Sus scrofa MX2 Interferon-induced GTP-binding protein Mx2

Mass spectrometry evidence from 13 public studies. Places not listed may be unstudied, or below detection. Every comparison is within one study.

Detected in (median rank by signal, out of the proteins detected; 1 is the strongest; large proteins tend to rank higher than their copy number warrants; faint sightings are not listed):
endometrium	no. 490 of 5100 (1 study)
stomach fundus	no. 760 of 2400 (1 study)
right atrium	no. 1300 of 5200 (1 study)
lung	no. 1400 of 6100 (1 study)
proximal colon	no. 1100 of 3500 (1 study)
left atrium	no. 1400 of 5200 (1 study)
left ventricle	no. 1500 of 5000 (1 study)
right ventricle	no. 1500 of 5000 (1 study)
jejunum (Sus scrofa domesticus with Porcine epidemic diarrhea virus)	no. 790 of 1300 (1 study)
anterior pituitary cells	no. 1900 of 6400 (1 study)
stomach pylorus	no. 1500 of 3000 (1 study)
duodenum	no. 1700 of 3500 (1 study)
jejunum	no. 1700 of 3500 (1 study)
lung lower lobe	no. 1600 of 3200 (1 study)
peripheral blood mononuclear cells	no. 1600 of 2800 (1 study)
lung upper lobe	no. 1600 of 2900 (1 study)
distal colon	no. 1800 of 3200 (1 study)
cecum	no. 2100 of 3500 (1 study)
lung	no. 2400 of 4600 (1 study)
ileum	no. 2100 of 3300 (1 study)
granulosa cells	no. 2500 of 4300 (1 study)
pancreas	no. 3800 of 6900 (1 study)
liver	no. 3500 of 5600 (1 study)

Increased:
PEDV infection vs uninfected control — jejunum of 7-day-old piglets — 3x (n=7)
born to hyperglycemic mothers vs born to normoglycemic mothers — liver of 3-day-old wild-type piglets — 3.5x (n=9)

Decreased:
240 days vs 60 days of age — backfat of Ningxiang barrow pigs — 1.3x (n=3)
360 days vs 60 days of age — backfat of Ningxiang barrow pigs — 1.4x (n=3)